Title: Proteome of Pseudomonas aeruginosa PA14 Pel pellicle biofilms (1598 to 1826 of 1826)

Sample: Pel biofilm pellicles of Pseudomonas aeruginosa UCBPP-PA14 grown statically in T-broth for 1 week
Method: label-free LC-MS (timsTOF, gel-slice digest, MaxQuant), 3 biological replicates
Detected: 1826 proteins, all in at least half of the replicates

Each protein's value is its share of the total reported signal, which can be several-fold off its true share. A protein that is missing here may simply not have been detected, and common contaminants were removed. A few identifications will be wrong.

PA14_53970 (Aconitate hydratase): 7.1 ppm, detected in 2 of 3; PA14_19450 (UPF0502 protein PA14_19450): 7.1 ppm; PA14_17580 (Xylulose 5-phosphate/Fructose 6-phosphate phosphoketolase N-terminal domain-containing protein): 7.1 ppm; hflX (GTPase HflX): 7.1 ppm, detected in 2 of 3; mutM (Formamidopyrimidine-DNA glycosylase): 7.1 ppm, detected in 2 of 3; lrp (Leucine responsive regulatory protein): 7.1 ppm; PA14_50300 (Glyco_trans_2-like domain-containing protein): 7.1 ppm, detected in 2 of 3; gbcA (Glycine betaine monooxygenase oxygenase subunit): 7.1 ppm.
PA14_56550 (Acyl-CoA dehydrogenase): 7.1 ppm, detected in 2 of 3; dnr (Transcriptional regulator Dnr): 7.1 ppm; fdhE (Protein FdhE homolog): 7 ppm; cti (Fatty acyl cis-trans isomerase): 7 ppm; PA14_49920 (Uncharacterized protein): 7 ppm; PA14_40660 (Uncharacterized protein): 7 ppm; trmA (tRNA/tmRNA (uracil-C(5))-methyltransferase): 6.9 ppm; PA14_71700 (Putative acetyltransferase, GNAT family): 6.9 ppm, detected in 2 of 3.
PA14_63210 (Putative two-component response regulator): 6.9 ppm; atpC (ATP synthase epsilon chain): 6.9 ppm, detected in 2 of 3; argG (Argininosuccinate synthase): 6.9 ppm; PA14_63350 (Putative acetyltransferase, GNAT family): 6.8 ppm; PA14_35810 (Phage Gp37/Gp68 family protein): 6.8 ppm; obg (GTPase Obg): 6.8 ppm; PA14_71390 (Putative membrane protein): 6.8 ppm; lipB (Octanoyltransferase): 6.7 ppm.
PA14_52070 (Probable transcriptional regulator): 6.7 ppm, detected in 2 of 3; PA14_49280 (Probable transglycolase): 6.7 ppm, detected in 2 of 3; PA14_03360 (DUF3944 domain-containing protein): 6.6 ppm; PA14_30690 (Fimbrial-type adhesion domain-containing protein): 6.6 ppm, detected in 2 of 3; PA14_58820 (FAD/FMN-containing dehydrogenase): 6.6 ppm, detected in 2 of 3; PA14_65940 (Putative NADH:flavin oxidoreductase): 6.6 ppm; cobM (Precorrin-3 methylase): 6.5 ppm; PA14_19430 (Putative acyl-CoA thiolase): 6.5 ppm, detected in 2 of 3.
PA14_66460 (Putative universal stress protein): 6.4 ppm; phoB (Phosphate regulon transcriptional regulatory protein PhoB): 6.4 ppm; wbpX (Glycosyltransferase WbpX): 6.4 ppm; mdlC (Benzoylformate decarboxylase): 6.4 ppm; PA14_62250 (TfoX C-terminal domain-containing protein): 6.4 ppm, detected in 2 of 3; PA14_21710 (Putative acetyltransferase): 6.4 ppm; yjfH (23S rRNA (guanosine-2-O-)-methyltransferase RlmB): 6.3 ppm; acoB (Acetoin catabolism protein AcoB): 6.3 ppm.
dsbC (Thiol:disulfide interchange protein): 6.3 ppm, detected in 2 of 3; PA14_71680 (Putative transcriptional regulator, GntR family): 6.3 ppm, detected in 2 of 3; PA14_40080 (Uncharacterized protein): 6.2 ppm, detected in 2 of 3; PA14_71180 (Acetylornithine deacetylase): 6.2 ppm; phnB (Anthranilate synthase component II): 6.2 ppm, detected in 2 of 3; yigN (Putative rhodanese-like domain protein): 6.2 ppm, detected in 2 of 3; PA14_42870 (Putative enzyme): 6.2 ppm, detected in 2 of 3; PA14_22860 (Putative transcriptional regulator): 6.2 ppm, detected in 2 of 3.
PA14_19610 (SMc04008-like domain-containing protein): 6.1 ppm; lpxD (UDP-3-O-acylglucosamine N-acyltransferase): 6.1 ppm, detected in 2 of 3; phoA2 (Alkaline phosphatase L): 6.1 ppm; PA14_10710 (Putative heme oxygenase): 6.1 ppm; PA14_27200 (Protein-arginine rhamnosyltransferase): 6 ppm, detected in 2 of 3; PA14_01980 (Putative transcriptional regulator, LysR family): 6 ppm, detected in 2 of 3; waaG (Lipopolysaccharide core biosynthesis protein WaaG): 6 ppm, detected in 2 of 3; pcoB (Copper resistance protein B): 6 ppm.
PA14_50890 (Class I SAM-dependent methyltransferase): 5.9 ppm, detected in 2 of 3; spuB (Glutamine synthetase): 5.9 ppm, detected in 2 of 3; PA14_70310 (Putative amino acid aldolase): 5.9 ppm, detected in 2 of 3; PA14_38290 (Helix-turn-helix domain-containing protein): 5.8 ppm; PA14_61290 (Putative lipoprotein): 5.8 ppm, detected in 2 of 3; PA14_39410 (Putative acetyltransferase): 5.8 ppm, detected in 2 of 3; trmJ (tRNA (cytidine/uridine/adenosine-2'-O-)-methyltransferase TrmJ): 5.8 ppm; PA14_22470 (Putative transcriptional regulator, LysR family): 5.8 ppm.
PA14_15080 (Putative iron-regulated membrane protein): 5.8 ppm, detected in 2 of 3; thiI (tRNA sulfurtransferase): 5.7 ppm; gmk (Guanylate kinase): 5.7 ppm, detected in 2 of 3; PA14_53160 (DSBA-like thioredoxin domain-containing protein): 5.7 ppm; PA14_25800 (Putative transcriptional regulator, TetR family): 5.7 ppm; pilF (Type 4 fimbrial biogenesis protein PilF): 5.7 ppm, detected in 2 of 3; PA14_27910 (Putative thioesterase): 5.6 ppm; nadB (L-aspartate oxidase): 5.6 ppm.
PA14_52910 (FAS1-like dehydratase domain-containing protein): 5.5 ppm; PA14_57680 (Putative hydrolase): 5.5 ppm, detected in 2 of 3; napc (Cytochrome c-type protein): 5.4 ppm; PA14_44311 (Thioester reductase (TE) domain-containing protein): 5.4 ppm, detected in 2 of 3; PA14_61120 (Putative xanthine dehydrogenase accessory factor X): 5.3 ppm; lasR (Transcriptional regulator LasR): 5.2 ppm; PA14_56810 (Putative lemA-like protein): 5.2 ppm; PA14_41810 (Putative transcriptional regulator): 5.2 ppm, detected in 2 of 3.
serS (Serine--tRNA ligase): 5.2 ppm; PA14_71830 (DUF3142 domain-containing protein): 5.2 ppm; PA14_40890 (Putative short-chain dehydrogenase): 5.2 ppm; PA14_68090 (Putative amino acid ABC transporter, permease protein): 5.1 ppm; ispD (2-C-methyl-D-erythritol 4-phosphate cytidylyltransferase): 5.1 ppm, detected in 2 of 3; wzt (ABC subunit of A-band LPS efflux transporter): 5.1 ppm; gbuA (Guanidinobutyrase): 5.1 ppm; psiF (Putative phosphate starvation-inducible protein): 5.1 ppm.
PA14_61280 (Putative epimerase): 5.1 ppm, detected in 2 of 3; PA14_31560 (Putative transcriptional regulator, LysR family): 5 ppm, detected in 2 of 3; kdpA (Potassium-transporting ATPase potassium-binding subunit): 5 ppm; csuC (Putative pili assembly chaperone): 4.9 ppm; PA14_40050 (N-acetyltransferase domain-containing protein): 4.9 ppm; PA14_06480 (Putative hydrolase): 4.9 ppm, detected in 2 of 3; PA14_70490 (Putative lipoprotein): 4.9 ppm; PA14_69050 (EVE domain-containing protein): 4.8 ppm, detected in 2 of 3.
PA14_66110 (Putative glycosyl transferase): 4.8 ppm, detected in 2 of 3; PA14_26280 (Putative chemotaxis transducer): 4.8 ppm, detected in 2 of 3; envZ (Histidine kinase): 4.8 ppm; PA14_28895 (Protein kinase domain-containing protein): 4.7 ppm; PA14_63330 (Putative glycerolphosphodiesterase): 4.7 ppm; PA14_16190 (AAA family ATPase): 4.7 ppm, detected in 2 of 3; yqjG (Putative glutathione S-transferase): 4.6 ppm; era (GTPase Era): 4.6 ppm.
PA14_36980 (Putative outer membrane protein): 4.6 ppm, detected in 2 of 3; fabI (Enoyl-[acyl-carrier-protein] reductase): 4.6 ppm, detected in 2 of 3; cheZ (Protein phosphatase CheZ): 4.6 ppm; leuC (3-isopropylmalate dehydratase large subunit): 4.5 ppm; PA14_67260 (Probable histidine/phenylalanine ammonia-lyase): 4.5 ppm, detected in 2 of 3; PA14_36420 (Histidine kinase): 4.5 ppm; ubiK (Ubiquinone biosynthesis accessory factor UbiK): 4.5 ppm, detected in 2 of 3; yncA (Putative phosphinothricin N-acetyltransferase): 4.5 ppm.
PA14_36390 (Putative methylase): 4.4 ppm, detected in 2 of 3; cysT (Sulfate transport system permease protein CysT): 4.4 ppm, detected in 2 of 3; pvdH (L-2,4-diaminobutyrate:2-ketoglutarate 4-aminotransferase, PvdH): 4.3 ppm, detected in 2 of 3; PA14_61620 (Putative transcriptional regulator, MerR family): 4.3 ppm; pldA (Phospholipase D): 4.3 ppm, detected in 2 of 3; PA14_51260 (Putative lipoprotein): 4.2 ppm, detected in 2 of 3; PA14_32770 (Secreted protein): 4.2 ppm, detected in 2 of 3; moxR (Putative methanol dehydrogenase regulatory protein): 4.2 ppm, detected in 2 of 3.
PA14_03163 (Antitoxin SocA-like Panacea domain-containing protein): 4.1 ppm; fiuA (Putative hydroxamate-type ferrisiderophore receptor): 4.1 ppm; phaA (Probable NADH dehydrogenase): 4.1 ppm, detected in 2 of 3; PA14_24620 (Uncharacterized protein): 4.1 ppm, detected in 2 of 3; PA14_58300 (Putative DNA-binding response regulator): 4.1 ppm; PA14_69330 (Small-conductance mechanosensitive channel): 4.1 ppm, detected in 2 of 3; ampG (Putative permease): 4 ppm; truB (tRNA pseudouridine synthase B): 4 ppm.
gltL (Putative ATP-binding component of ABC transporter): 4 ppm, detected in 2 of 3; PA14_29575 (Transmembrane protein): 4 ppm; argA (Amino-acid acetyltransferase): 3.9 ppm, detected in 2 of 3; gapB (Putative glyceraldehyde-3-phosphate dehydrogenase): 3.9 ppm; mnmC (tRNA 5-methylaminomethyl-2-thiouridine biosynthesis bifunctional protein MnmC): 3.9 ppm, detected in 2 of 3; PA14_41070 (Methyltransferase type 11 domain-containing protein): 3.8 ppm; ampC (Beta-lactamase): 3.8 ppm, detected in 2 of 3; yrbE (Intermembrane phospholipid transport system permease protein MlaE): 3.8 ppm, detected in 2 of 3.
PA14_11290 (Putative permease): 3.8 ppm, detected in 2 of 3; PA14_16580 (Flavohemoglobin expression-modulating QEGLA motif protein): 3.8 ppm, detected in 2 of 3; nqrA (Na(+)-translocating NADH-quinone reductase subunit A): 3.7 ppm, detected in 2 of 3; PA14_04790 (Twin-arginine translocation pathway signal protein): 3.7 ppm, detected in 2 of 3; PA14_51840 (Probable cold-shock protein): 3.7 ppm, detected in 2 of 3; PA14_59845 (DUF2845 domain-containing protein): 3.7 ppm, detected in 2 of 3; PA14_71780 (Putative transcriptional regulator, RpiR family): 3.7 ppm, detected in 2 of 3; PA14_72600 (Putative lipoprotein): 3.6 ppm.
uppP (Undecaprenyl-diphosphatase): 3.6 ppm, detected in 2 of 3; ftsH (ATP-dependent zinc metalloprotease FtsH): 3.6 ppm, detected in 2 of 3; hslV (ATP-dependent protease subunit HslV): 3.6 ppm; PA14_12980 (Possible membrane protein): 3.6 ppm, detected in 2 of 3; rimO (Ribosomal protein uS12 methylthiotransferase RimO): 3.6 ppm; pirA (Siderophore receptor protein): 3.6 ppm; treA (Periplasmic trehalase): 3.5 ppm; pilU (Twitching motility protein PilU): 3.5 ppm, detected in 2 of 3.
bioF (8-amino-7-oxononanoate synthase): 3.4 ppm; PA14_34110 (DotU domain-containing protein): 3.4 ppm, detected in 2 of 3; pvcB (Pyoverdine biosynthesis protein PvcB): 3.4 ppm; PA14_57970 (Nucleotide-binding protein PA14_57970): 3.4 ppm, detected in 2 of 3; fklB (Peptidyl-prolyl cis-trans isomerase): 3.4 ppm; ftsK (DNA translocase FtsK): 3.4 ppm; pilM (Type 4 fimbrial biogenesis protein PilM): 3.4 ppm; polB (DNA polymerase): 3.3 ppm.
rhlC (Rhamnosyltransferase 2): 3.3 ppm; PA14_25490 (Putative tolQ-type transport protein): 3.3 ppm, detected in 2 of 3; PA14_05440 (Uncharacterized protein): 3.3 ppm; lysC (Aspartokinase): 3.2 ppm; ligA (DNA ligase): 3.2 ppm; PA14_67460 (Putative lipoprotein): 3.2 ppm; PA14_57690 (Z-ring associated protein G): 3.2 ppm, detected in 2 of 3; PA14_24380 (DUF7939 domain-containing protein): 3.2 ppm, detected in 2 of 3.
fpvB (Type I ferripyoverdine receptor, FpvB): 3.2 ppm, detected in 2 of 3; ohr (Organic hydroperoxide resistance protein): 3.1 ppm, detected in 2 of 3; cysW (Sulfate transport protein CysW): 3.1 ppm, detected in 2 of 3; lexA (LexA repressor): 3.1 ppm; PA14_49970 (Probable ATP-binding/permease fusion ABC transport): 3.1 ppm, detected in 2 of 3; ispE (4-diphosphocytidyl-2-C-methyl-D-erythritol kinase): 3.1 ppm; dctP (Putative C4-dicarboxylate-binding protein): 3.1 ppm; PA14_25820 (Putative lipoprotein): 3 ppm.
PA14_27570 (Putative GAF domain-containing protein): 3 ppm, detected in 2 of 3; ftsX (Cell division protein FtsX): 2.9 ppm, detected in 2 of 3; PA14_24230 (Metallophos domain-containing protein): 2.9 ppm, detected in 2 of 3; tag (DNA-3-methyladenine glycosidase I): 2.9 ppm, detected in 2 of 3; PA14_39480 (Protein CR006 P-loop domain-containing protein): 2.9 ppm, detected in 2 of 3; PA14_58220 (Putative carboxymuconolactone decarboxylase): 2.9 ppm; potA (Spermidine/putrescine import ATP-binding protein PotA): 2.9 ppm; PA14_71160 (Putative glycine betaine/L-proline ABC transporter, periplasmic substrate-binding protein): 2.9 ppm.
PA14_58830 (Putative acetyltransferase): 2.9 ppm; hpcG (2-oxo-hept-3-ene-1,7-dioate hydratase): 2.9 ppm; lcaD (Probable acyl-CoA dehydrogenase): 2.8 ppm, detected in 2 of 3; phzC2 (Phospho-2-dehydro-3-deoxyheptonate aldolase): 2.7 ppm; prpB (2-methylisocitrate lyase): 2.7 ppm, detected in 2 of 3; mltB1 (Soluble and membrane-bound lytic transglycosylase): 2.7 ppm, detected in 2 of 3; uvrD (DNA helicase): 2.7 ppm; PA14_49900 (Probable outer membrane protein): 2.7 ppm.
pstC (Phosphate ABC transporter, permease protein): 2.6 ppm, detected in 2 of 3; czcD (Putative cation efflux system protein): 2.6 ppm; PA14_68230 (Histidine kinase): 2.6 ppm; mttC (Secretion protein MttC): 2.6 ppm, detected in 2 of 3; prfC (Peptide chain release factor 3): 2.6 ppm, detected in 2 of 3; pheS (Phenylalanine--tRNA ligase alpha subunit): 2.6 ppm, detected in 2 of 3; optS (Probable TonB-dependent receptor): 2.5 ppm; PA14_44690 (Putative transcriptional regulator, GntR family): 2.4 ppm, detected in 2 of 3.
PA14_37290 (Putative allophanate hydrolase subunit 1): 2.4 ppm; pyrE (Orotate phosphoribosyltransferase): 2.4 ppm; waaX (Putative lipopolysaccharide core biosynthesis protein): 2.3 ppm, detected in 2 of 3; PA14_19920 (Dihydrolipoamide acetyltransferase component of pyruvate dehydrogenase complex): 2.3 ppm, detected in 2 of 3; PA14_64470 (MOSC domain-containing protein): 2.3 ppm; nrdR (Transcriptional repressor NrdR): 2.3 ppm; xthA (Exodeoxyribonuclease III): 2.3 ppm, detected in 2 of 3; PA14_44620 (Nucleoid-associated protein PA14_44620): 2.2 ppm, detected in 2 of 3.
ugpQ (Putative phosphodiesterase): 2.2 ppm, detected in 2 of 3; JF1 (Putative phage-related protein, tail component): 2.2 ppm; PA14_00490 (Putative hemolysin activation/secretion protein): 2.1 ppm; nagE (Putative Phosphotransferase system, N-acetylglucosamine-specific enzyme IIABC): 2.1 ppm, detected in 2 of 3; PA14_17730 (Putative carbon-nitrogen hydrolase family protein): 2.1 ppm, detected in 2 of 3; PA14_07820 (Nitrogen regulation protein B): 2 ppm, detected in 2 of 3; thiE (Thiamine-phosphate synthase): 2 ppm; ccmE (Cytochrome c-type biogenesis protein CcmE): 1.9 ppm.
glcE (Glycolate oxidase subunit GlcE): 1.9 ppm, detected in 2 of 3; oprJ (Outer membrane protein OprJ): 1.9 ppm, detected in 2 of 3; PA14_26780 (DUF2897 family protein): 1.8 ppm, detected in 2 of 3; PA14_25810 (Putative oxidase): 1.8 ppm, detected in 2 of 3; aotM (Arginine/ornithine transport protein AotM): 1.8 ppm, detected in 2 of 3; murI (Glutamate racemase): 1.7 ppm; PA14_08470 (Protoporphyrinogen IX oxidase): 1.7 ppm, detected in 2 of 3; PA14_19320 (Phospholipase): 1.7 ppm.
PA14_54490 (HDOD domain-containing protein): 1.7 ppm; PA14_49690 (Probable oxidoreductase): 1.6 ppm, detected in 2 of 3; PA14_50770 (Probable transporter): 1.6 ppm, detected in 2 of 3; PA14_39070 (Peptidase inhibitor I78 family protein): 1.2 ppm; PA14_43230 (DUF5086 domain-containing protein): 1.1 ppm, detected in 2 of 3.